== Sus scrofa ATG3 (Autophagy-related protein 3) ==

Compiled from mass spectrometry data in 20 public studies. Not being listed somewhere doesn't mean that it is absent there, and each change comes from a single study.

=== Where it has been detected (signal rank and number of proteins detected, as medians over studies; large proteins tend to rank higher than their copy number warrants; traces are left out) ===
- distal colon | rank 840 of 3200 (1 study)
- pancreatic ductal organoids | rank 1400 of 8300 (1 study)
- lung | rank 1200 of 6100 (1 study)
- artery | rank 950 of 2100 (1 study)
- proximal colon | rank 1300 of 3500 (1 study)
- duodenum | rank 1300 of 3500 (1 study)
- stomach fundus | rank 1100 of 2400 (1 study)
- airway leukocytes | rank 1100 of 2400 (1 study)
- heart | rank 1200 of 2400 (1 study)
- jejunum | rank 1500 of 3500 (1 study)
- heart left ventricle | rank 1500 of 3500 (1 study)
- granulosa cells | rank 1700 of 4300 (1 study)
- breast | rank 1200 of 2200 (1 study)
- left ventricle | rank 1900 of 5000 (1 study)
- left atrium | rank 1900 of 5200 (1 study)
- IPEC-J2 cells | rank 1200 of 2000 (1 study)
- peripheral blood mononuclear cells | rank 1500 of 2800 (1 study)
- right atrium | rank 2000 of 5200 (1 study)
- right ventricle | rank 2100 of 5000 (1 study)
- ileum | rank 1700 of 3300 (1 study)
- pancreas | rank 2400 of 6500 (2 studies, 2300 to 2400)
- lung | rank 2000 of 4600 (1 study)
- cerebral cortex | rank 2000 of 4600 (1 study)
- lung upper lobe | rank 1800 of 2900 (1 study)
- lung lower lobe | rank 2000 of 3200 (1 study)
- caudate nucleus | rank 2500 of 5100 (1 study)
- endometrium | rank 2600 of 5100 (1 study)
- liver | rank 2800 of 5600 (1 study)
- cecum | rank 2200 of 3500 (1 study)
- longissimus dorsi muscle | rank 3000 of 5100 (1 study)
- anterior pituitary cells | rank 4400 of 6400 (1 study)